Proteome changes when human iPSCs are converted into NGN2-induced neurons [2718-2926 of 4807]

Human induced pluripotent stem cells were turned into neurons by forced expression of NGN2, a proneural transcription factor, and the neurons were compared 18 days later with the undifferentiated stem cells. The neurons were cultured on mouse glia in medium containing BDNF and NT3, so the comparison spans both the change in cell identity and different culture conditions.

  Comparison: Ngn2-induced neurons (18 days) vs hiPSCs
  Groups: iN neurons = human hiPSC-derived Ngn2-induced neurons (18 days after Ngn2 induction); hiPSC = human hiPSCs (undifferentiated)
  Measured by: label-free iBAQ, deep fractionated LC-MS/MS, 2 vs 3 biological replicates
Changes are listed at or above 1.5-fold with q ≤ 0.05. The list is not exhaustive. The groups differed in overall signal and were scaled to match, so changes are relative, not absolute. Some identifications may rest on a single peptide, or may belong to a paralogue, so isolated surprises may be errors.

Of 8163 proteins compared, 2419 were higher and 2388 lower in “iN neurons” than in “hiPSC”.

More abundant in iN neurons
ADP-ribosylation factor-like protein 2-binding protein (ARL2BP) [Q9Y2Y0]: 4.2-fold, 2/2 agree; V-type proton ATPase subunit E 1 (ATP6V1E1) [P36543]: 4.2-fold, 2/2 agree; Kelch-like protein 26 (KLHL26) [Q53HC5]: 4.2-fold, 2/2 agree; TLE family member 5 (TLE5) [Q08117]: 4.2-fold, 2/2 agree; Phospholipid scramblase 3 (PLSCR3) [Q9NRY6]: 4.2-fold, 2/2 agree; Unconventional myosin-XVIIIa (MYO18A) [Q92614]: 4.2-fold, 2/2 agree; Transmembrane protein 161B (TMEM161B) [Q8NDZ6]: 4.2-fold, 2/2 agree; 5-azacytidine-induced protein 2 (AZI2) [Q9H6S1]: 4.2-fold, 2/2 agree; Oxysterol-binding protein-related protein 8 (OSBPL8) [Q9BZF1]: 4.2-fold, 2/2 agree; Ceramide-1-phosphate transfer protein (CPTP) [Q5TA50]: 4.1-fold, 2/2 agree; Mucolipin-1 (MCOLN1) [Q9GZU1]: 4.1-fold, 2/2 agree; N-sulphoglucosamine sulphohydrolase (SGSH) [P51688]: 4.1-fold, 2/2 agree; 1-acyl-sn-glycerol-3-phosphate acyltransferase alpha (AGPAT1) [Q99943]: 4.1-fold, 2/2 agree; Tyrosine-protein kinase ABL2 (ABL2) [P42684]: 4.1-fold, 2/2 agree.
PHD finger protein 14 (PHF14) [O94880]: 4.1-fold, 2/2 agree; Serine/threonine-protein phosphatase 2A 55 kDa regulatory subunit B delta isoform (PPP2R2D) [Q66LE6]: 4.1-fold, 2/2 agree; Ras-related GTP-binding protein A (RRAGA) [Q7L523]: 4.1-fold, 2/2 agree; Death domain-containing protein CRADD (CRADD) [P78560]: 4.1-fold, 2/2 agree; Ras-related protein Rab-8B (RAB8B) [Q92930]: 4.1-fold, 2/2 agree; ELKS/Rab6-interacting/CAST family member 1 (ERC1) [Q8IUD2]: 4.1-fold, 2/2 agree; Histone H1.4 (H1-4) [P10412]: 4.1-fold, 2/2 agree; Mevalonate kinase (MVK) [Q03426]: 4.1-fold, 2/2 agree; MTOR-associated protein MEAK7 (MEAK7) [Q6P9B6]: 4.1-fold, 2/2 agree; Transmembrane anterior posterior transformation protein 1 homolog (TAPT1) [Q6NXT6]: 4.1-fold, 2/2 agree; Nestin (NES) [P48681]: 4.1-fold, 2/2 agree; BTB/POZ domain-containing protein KCTD8 (KCTD8) [Q6ZWB6]: 4.1-fold, 2/2 agree; Endoplasmic reticulum aminopeptidase 2 (ERAP2) [Q6P179]: 4.1-fold, 2/2 agree; Histone deacetylase 5 (HDAC5) [Q9UQL6]: 4.1-fold, 2/2 agree.
BAR/IMD domain-containing adapter protein 2 (BAIAP2) [Q9UQB8]: 4.1-fold, 2/2 agree; V-type proton ATPase subunit d 1 (ATP6V0D1) [P61421]: 4-fold, 2/2 agree; Myotubularin-related protein 9 (MTMR9) [Q96QG7]: 4-fold, 2/2 agree; Synaptic vesicle membrane protein VAT-1 homolog-like (VAT1L) [Q9HCJ6]: 4-fold, 2/2 agree; Deoxyguanosine kinase, mitochondrial (DGUOK) [Q16854]: 4-fold, 2/2 agree; Transmembrane protein 101 (TMEM101) [Q96IK0]: 4-fold, 2/2 agree; Cell cycle progression protein 1 (CCPG1) [Q9ULG6]: 4-fold, 2/2 agree; Ras-related protein Rab-12 (RAB12) [Q6IQ22]: 4-fold, 2/2 agree; UBX domain-containing protein 6 (UBXN6) [Q9BZV1]: 4-fold, 2/2 agree; CKLF-like MARVEL transmembrane domain-containing protein 4 (CMTM4) [Q8IZR5]: 4-fold, 2/2 agree; Exocyst complex component 8 (EXOC8) [Q8IYI6]: 4-fold, 2/2 agree; Mitogen-activated protein kinase 4 (MAPK4) [P31152]: 4-fold, 2/2 agree; Protein phosphatase 1 regulatory subunit 3F (PPP1R3F) [Q6ZSY5]: 4-fold, 2/2 agree; Paralemmin-3 (PALM3) [A6NDB9]: 4-fold, 2/2 agree.
Gamma-aminobutyric acid receptor subunit beta-3 (GABRB3) [P28472]: 4-fold, 2/2 agree; Ubiquitin-like protein ISG15 (ISG15) [P05161]: 4-fold, 2/2 agree; Spermatogenesis-associated protein 20 (SPATA20) [Q8TB22]: 4-fold, 2/2 agree; Carbonic anhydrase 3 (CA3) [P07451]: 4-fold, 2/2 agree; Cadherin-6 (CDH6) [P55285]: 4-fold, 2/2 agree; Apoptotic protease-activating factor 1 (APAF1) [O14727]: 4-fold, 2/2 agree; Adipocyte plasma membrane-associated protein (APMAP) [Q9HDC9]: 4-fold, 2/2 agree; Outer dense fiber protein 2 (ODF2) [Q5BJF6]: 4-fold, 2/2 agree; Semaphorin-4G (SEMA4G) [Q9NTN9]: 4-fold, 2/2 agree; Ubiquitin carboxyl-terminal hydrolase 35 (USP35) [Q9P2H5]: 4-fold, 2/2 agree; ERI1 exoribonuclease 3 (ERI3) [O43414]: 4-fold, 2/2 agree; Small vasohibin-binding protein (SVBP) [Q8N300]: 4-fold, 2/2 agree; Heat shock protein beta-6 (HSPB6) [O14558]: 4-fold, 2/2 agree; Vesicle-trafficking protein SEC22a (SEC22A) [Q96IW7]: 4-fold, 2/2 agree.
Serine/threonine-protein kinase TAO2 (TAOK2) [Q9UL54]: 3.9-fold, 2/2 agree; Isocitrate dehydrogenase [NAD] subunit alpha, mitochondrial (IDH3A) [P50213]: 3.9-fold, 2/2 agree; BTB/POZ domain-containing protein KCTD1 (KCTD1) [Q719H9]: 3.9-fold, 2/2 agree; Malonyl-CoA decarboxylase, mitochondrial (MLYCD) [O95822]: 3.9-fold, 2/2 agree; Pleckstrin homology domain-containing family O member 1 (PLEKHO1) [Q53GL0]: 3.9-fold, 2/2 agree; Neuroligin-2 (NLGN2) [Q8NFZ4]: 3.9-fold, 2/2 agree; Choline kinase alpha (CHKA) [P35790]: 3.9-fold, 2/2 agree; F-box/WD repeat-containing protein 2 (FBXW2) [Q9UKT8]: 3.9-fold, 2/2 agree; Son of sevenless homolog 2 (SOS2) [Q07890]: 3.9-fold, 2/2 agree; Palmitoyl-protein thioesterase ABHD10, mitochondrial (ABHD10) [Q9NUJ1]: 3.9-fold, 2/2 agree; Protein Shroom3 (SHROOM3) [Q8TF72]: 3.9-fold, 2/2 agree; SID1 transmembrane family member 2 (SIDT2) [Q8NBJ9]: 3.9-fold, 2/2 agree; TRPM8 channel-associated factor 1 (TCAF1) [Q9Y4C2]: 3.9-fold, 2/2 agree; Probable aminopeptidase NPEPL1 (NPEPL1) [Q8NDH3]: 3.9-fold, 2/2 agree.
Rap guanine nucleotide exchange factor 1 (RAPGEF1) [Q13905]: 3.9-fold, 2/2 agree; Transcription factor Gibbin (AHDC1) [Q5TGY3]: 3.9-fold, 2/2 agree; Protein S100-A16 (S100A16) [Q96FQ6]: 3.9-fold, 2/2 agree; Galectin-1 (LGALS1) [P09382]: 3.9-fold, 2/2 agree; Delta(14)-sterol reductase TM7SF2 (TM7SF2) [O76062]: 3.9-fold, 2/2 agree; Serine/threonine-protein kinase SIK3 (SIK3) [Q9Y2K2]: 3.9-fold, 2/2 agree; PHD finger protein 21A (PHF21A) [Q96BD5]: 3.9-fold, 2/2 agree; Alpha-1,2-mannosyltransferase ALG9 (ALG9) [Q9H6U8]: 3.9-fold, 2/2 agree; Isocitrate dehydrogenase [NAD] subunit beta, mitochondrial (IDH3B) [O43837]: 3.9-fold, 2/2 agree; Golgi-associated PDZ and coiled-coil motif-containing protein (GOPC) [Q9HD26]: 3.9-fold, 2/2 agree; Mitochondrial 10-formyltetrahydrofolate dehydrogenase (ALDH1L2) [Q3SY69]: 3.9-fold, 2/2 agree; Dynactin subunit 1 (DCTN1) [Q14203]: 3.9-fold, 2/2 agree; Glutamate receptor ionotropic, kainate 3 (GRIK3) [Q13003]: 3.9-fold, 2/2 agree; Astrocytic phosphoprotein PEA-15 (PEA15) [Q15121]: 3.9-fold, 2/2 agree.
Biogenesis of lysosome-related organelles complex 1 subunit 2 (BLOC1S2) [Q6QNY1]: 3.9-fold, 2/2 agree; N-acetyl-beta-glucosaminyl-glycoprotein 4-beta-N-acetylgalactosaminyltransferase 1 (B4GALNT4) [Q76KP1]: 3.9-fold, 2/2 agree; Ubiquitin-like protein 3 (UBL3) [O95164]: 3.9-fold, 2/2 agree; ATP synthase mitochondrial F1 complex assembly factor 2 (ATPAF2) [Q8N5M1]: 3.9-fold, 2/2 agree; Surfeit locus protein 1 (SURF1) [Q15526]: 3.9-fold, 2/2 agree; L-fucose kinase (FCSK) [Q8N0W3]: 3.9-fold, 2/2 agree; Calcium/calmodulin-dependent protein kinase type 1D (CAMK1D) [Q8IU85]: 3.8-fold, 2/2 agree; Neuroligin-1 (NLGN1) [Q8N2Q7]: 3.8-fold, 2/2 agree; Putative RNA-binding protein 15B (RBM15B) [Q8NDT2]: 3.8-fold, 2/2 agree; Peroxiredoxin-5, mitochondrial (PRDX5) [P30044]: 3.8-fold, 2/2 agree; Coiled-coil domain-containing protein 127 (CCDC127) [Q96BQ5]: 3.8-fold, 2/2 agree; Decapping and exoribonuclease protein (DXO) [O77932]: 3.8-fold, 2/2 agree; Alpha-mannosidase 2C1 (MAN2C1) [Q9NTJ4]: 3.8-fold, 2/2 agree; Phosphatidylinositol 5-phosphate 4-kinase type-2 alpha (PIP4K2A) [P48426]: 3.8-fold, 2/2 agree.
UNC93-like protein MFSD11 (MFSD11) [O43934]: 3.8-fold, 2/2 agree; VWFA and cache domain-containing protein 1 (CACHD1) [Q5VU97]: 3.8-fold, 2/2 agree; Schlafen family member 5 (SLFN5) [Q08AF3]: 3.8-fold, 2/2 agree; Bridge-like lipid transfer protein family member 3A (BLTP3A) [Q6BDS2]: 3.8-fold, 2/2 agree; CDGSH iron-sulfur domain-containing protein 1 (CISD1) [Q9NZ45]: 3.8-fold, 2/2 agree; Dynactin subunit 5 (DCTN5) [Q9BTE1]: 3.8-fold, 2/2 agree.

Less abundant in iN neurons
Homeobox protein TGIF2 (TGIF2) [Q9GZN2]: 3-fold, 2/2 agree; Protein unc-119 homolog B (UNC119B) [A6NIH7]: 3-fold, 2/2 agree; Mitotic spindle assembly checkpoint protein MAD2A (MAD2L1) [Q13257]: 3-fold, 2/2 agree; Branched-chain-amino-acid aminotransferase, cytosolic (BCAT1) [P54687]: 3-fold, 2/2 agree; Myb-binding protein 1A (MYBBP1A) [Q9BQG0]: 3-fold, 2/2 agree; Large ribosomal subunit protein eL22 (RPL22) [P35268]: 3-fold, 2/2 agree; High mobility group protein HMG-I/HMG-Y (HMGA1) [P17096]: 3-fold, 2/2 agree; Sulfotransferase 1A1 (SULT1A1) [P50225]: 3-fold, 2/2 agree; X-ray repair cross-complementing protein 6 (XRCC6) [P12956]: 3-fold, 2/2 agree; Eukaryotic translation initiation factor 2 subunit 3 (EIF2S3) [P41091]: 3-fold, 2/2 agree; 5'-3' exoribonuclease 2 (XRN2) [Q9H0D6]: 3-fold, 2/2 agree; DNA mismatch repair protein Mlh1 (MLH1) [P40692]: 3-fold, 2/2 agree; rRNA methyltransferase 1, mitochondrial (MRM1) [Q6IN84]: 3-fold, 2/2 agree; Paladin (PALD1) [Q9ULE6]: 3-fold, 2/2 agree; Splicing factor 3A subunit 1 (SF3A1) [Q15459]: 3-fold, 2/2 agree; Large ribosomal subunit protein eL36 (RPL36) [Q9Y3U8]: 3-fold, 2/2 agree; BCL-6 corepressor (BCOR) [Q6W2J9]: 2.9-fold, 2/2 agree; SS18-like protein 2 (SS18L2) [Q9UHA2]: 2.9-fold, 2/2 agree; Calreticulin (CALR) [P27797]: 2.9-fold, 2/2 agree; General transcription and DNA repair factor IIH helicase subunit XPD (ERCC2) [P18074]: 2.9-fold, 2/2 agree; Gem-associated protein 5 (GEMIN5) [Q8TEQ6]: 2.9-fold, 2/2 agree; Jupiter microtubule associated homolog 2 (JPT2) [Q9H910]: 2.9-fold, 2/2 agree; THO complex subunit 4 (ALYREF) [Q86V81]: 2.9-fold, 2/2 agree; Insulin-like growth factor-binding protein 4 (IGFBP4) [P22692]: 2.9-fold, 2/2 agree; Fanconi anemia group D2 protein (FANCD2) [Q9BXW9]: 2.9-fold, 2/2 agree; Lactadherin (MFGE8) [Q08431]: 2.9-fold, 2/2 agree; Small ribosomal subunit protein uS7 (RPS5) [P46782]: 2.9-fold, 2/2 agree; Wings apart-like protein homolog (WAPL) [Q7Z5K2]: 2.9-fold, 2/2 agree; Signal transducer and activator of transcription 1-alpha/beta (STAT1) [P42224]: 2.9-fold, 2/2 agree; Carboxyl-terminal PDZ ligand of neuronal nitric oxide synthase protein (NOS1AP) [O75052]: 2.9-fold, 2/2 agree.
Lactoylglutathione lyase (GLO1) [Q04760]: 2.9-fold, 2/2 agree; Cartilage-associated protein (CRTAP) [O75718]: 2.9-fold, 2/2 agree; Pecanex-like protein 3 (PCNX3) [Q9H6A9]: 2.9-fold, 2/2 agree; Serine/arginine-rich splicing factor 9 (SRSF9) [Q13242]: 2.9-fold, 2/2 agree; UPF0488 protein C8orf33 (C8orf33) [Q9H7E9]: 2.9-fold, 2/2 agree; Protein FAM136A (FAM136A) [Q96C01]: 2.9-fold, 2/2 agree; Oxidoreductase NAD-binding domain-containing protein 1 (OXNAD1) [Q96HP4]: 2.9-fold, 2/2 agree; Splicing factor Cactin (CACTIN) [Q8WUQ7]: 2.9-fold, 2/2 agree; INO80 complex subunit E (INO80E) [Q8NBZ0]: 2.9-fold, 2/2 agree; GTP-binding protein 10 (GTPBP10) [A4D1E9]: 2.9-fold, 2/2 agree; Large ribosomal subunit protein uL2 (RPL8) [P62917]: 2.9-fold, 2/2 agree; Small ribosomal subunit protein mS23 (MRPS23) [Q9Y3D9]: 2.9-fold, 2/2 agree; U1 small nuclear ribonucleoprotein C (SNRPC) [P09234]: 2.9-fold, 2/2 agree; Esterase OVCA2 (OVCA2) [Q8WZ82]: 2.9-fold, 2/2 agree; DnaJ homolog subfamily C member 9 (DNAJC9) [Q8WXX5]: 2.9-fold, 2/2 agree; Coiled-coil domain-containing protein 25 (CCDC25) [Q86WR0]: 2.9-fold, 2/2 agree; Small ribosomal subunit protein eS25 (RPS25) [P62851]: 2.9-fold, 2/2 agree; Neudesin (NENF) [Q9UMX5]: 2.9-fold, 2/2 agree; Large ribosomal subunit protein eL27 (RPL27) [P61353]: 2.9-fold, 2/2 agree; Ribonuclease P protein subunit p29 (POP4) [O95707]: 2.9-fold, 2/2 agree; Ribonuclease H2 subunit A (RNASEH2A) [O75792]: 2.9-fold, 2/2 agree; Zinc finger protein 219 (ZNF219) [Q9P2Y4]: 2.9-fold, 2/2 agree; Histone chaperone ASF1A (ASF1A) [Q9Y294]: 2.9-fold, 2/2 agree; Caprin-1 (CAPRIN1) [Q14444]: 2.9-fold, 2/2 agree; Translationally-controlled tumor protein (TPT1) [P13693]: 2.9-fold, 2/2 agree; Trifunctional purine biosynthetic protein adenosine-3 (GART) [P22102]: 2.9-fold, 2/2 agree; Flap endonuclease 1 (FEN1) [P39748]: 2.9-fold, 2/2 agree; Beta-1-syntrophin (SNTB1) [Q13884]: 2.9-fold, 2/2 agree; Ribosome biogenesis protein NOP53 (NOP53) [Q9NZM5]: 2.9-fold, 2/2 agree; Tectonic-2 (TCTN2) [Q96GX1]: 2.9-fold, 2/2 agree.
ATP synthase F(0) complex subunit j, mitochondrial (ATP5MJ) [P56378]: 2.9-fold, 2/2 agree; Katanin p60 ATPase-containing subunit A1 (KATNA1) [O75449]: 2.9-fold, 2/2 agree; Protein ZNRD2 (ZNRD2) [O60232]: 2.9-fold, 2/2 agree; DNA-binding protein RFX7 (RFX7) [Q2KHR2]: 2.8-fold, 2/2 agree; Aldehyde dehydrogenase family 16 member A1 (ALDH16A1) [Q8IZ83]: 2.8-fold, 2/2 agree; Large ribosomal subunit protein uL3 (RPL3) [P39023]: 2.8-fold, 2/2 agree; Origin recognition complex subunit 1 (ORC1) [Q13415]: 2.8-fold, 2/2 agree; Protein prenyltransferase alpha subunit repeat-containing protein 1 (PTAR1) [Q7Z6K3]: 2.8-fold, 2/2 agree; Small ribosomal subunit protein uS10 (RPS20) [P60866]: 2.8-fold, 2/2 agree; Cleavage and polyadenylation specificity factor subunit 2 (CPSF2) [Q9P2I0]: 2.8-fold, 2/2 agree; Zinc finger protein 286A (ZNF286A) [Q9HBT8]: 2.8-fold, 2/2 agree; RNA N(6)-adenosine-methyltransferase METTL16 (METTL16) [Q86W50]: 2.8-fold, 2/2 agree; Synapse-associated protein 1 (SYAP1) [Q96A49]: 2.8-fold, 2/2 agree; Protein unc-45 homolog A (UNC45A) [Q9H3U1]: 2.8-fold, 2/2 agree; Importin-8 (IPO8) [O15397]: 2.8-fold, 2/2 agree; NHP2-like protein 1 (SNU13) [P55769]: 2.8-fold, 2/2 agree; YTH domain-containing family protein 2 (YTHDF2) [Q9Y5A9]: 2.8-fold, 2/2 agree; Polyadenylate-binding protein 1 (PABPC1) [P11940]: 2.8-fold, 2/2 agree; Lethal(3)malignant brain tumor-like protein 2 (L3MBTL2) [Q969R5]: 2.8-fold, 2/2 agree; U6 snRNA-associated Sm-like protein LSm2 (LSM2) [Q9Y333]: 2.8-fold, 2/2 agree; N-acetylglucosamine-6-phosphate deacetylase (AMDHD2) [Q9Y303]: 2.8-fold, 2/2 agree; Heterogeneous nuclear ribonucleoprotein D-like (HNRNPDL) [O14979]: 2.8-fold, 2/2 agree; Zinc finger CCCH domain-containing protein 15 (ZC3H15) [Q8WU90]: 2.8-fold, 2/2 agree; Prolyl 3-hydroxylase 3 (P3H3) [Q8IVL6]: 2.8-fold, 2/2 agree; Cleavage stimulation factor subunit 2 tau variant (CSTF2T) [Q9H0L4]: 2.8-fold, 2/2 agree; Bromodomain adjacent to zinc finger domain protein 1A (BAZ1A) [Q9NRL2]: 2.8-fold, 2/2 agree; Myosin regulatory light chain 12B (MYL12B) [O14950]: 2.8-fold, 2/2 agree; Non-structural maintenance of chromosomes element 1 homolog (NSMCE1) [Q8WV22]: 2.8-fold, 2/2 agree; ATP-dependent RNA helicase DHX33 (DHX33) [Q9H6R0]: 2.8-fold, 2/2 agree; ATP-dependent RNA helicase DDX51 (DDX51) [Q8N8A6]: 2.8-fold, 2/2 agree.
Wee1-like protein kinase (WEE1) [P30291]: 2.8-fold, 2/2 agree; Glutamate receptor ionotropic, NMDA 2B (GRIN2B) [Q13224]: 2.8-fold, 2/2 agree; RNA cytidine acetyltransferase (NAT10) [Q9H0A0]: 2.8-fold, 2/2 agree; Splicing factor 3B subunit 4 (SF3B4) [Q15427]: 2.8-fold, 2/2 agree; Pachytene checkpoint protein 2 homolog (TRIP13) [Q15645]: 2.8-fold, 2/2 agree; N-alpha-acetyltransferase 16, NatA auxiliary subunit (NAA16) [Q6N069]: 2.8-fold, 2/2 agree; DNA repair protein RAD51 homolog 3 (RAD51C) [O43502]: 2.8-fold, 2/2 agree; DnaJ homolog subfamily C member 21 (DNAJC21) [Q5F1R6]: 2.8-fold, 2/2 agree; Histone deacetylase 2 (HDAC2) [Q92769]: 2.8-fold, 2/2 agree; Biorientation of chromosomes in cell division protein 1 (BOD1) [Q96IK1]: 2.8-fold, 2/2 agree; Acetyl-CoA carboxylase 1 (ACACA) [Q13085]: 2.8-fold, 2/2 agree; Regulation of nuclear pre-mRNA domain-containing protein 1A (RPRD1A) [Q96P16]: 2.8-fold, 2/2 agree; Protein phosphatase 1G (PPM1G) [O15355]: 2.8-fold, 2/2 agree; Gamma-glutamylcyclotransferase (GGCT) [O75223]: 2.8-fold, 2/2 agree; CUGBP Elav-like family member 1 (CELF1) [Q92879]: 2.8-fold, 2/2 agree.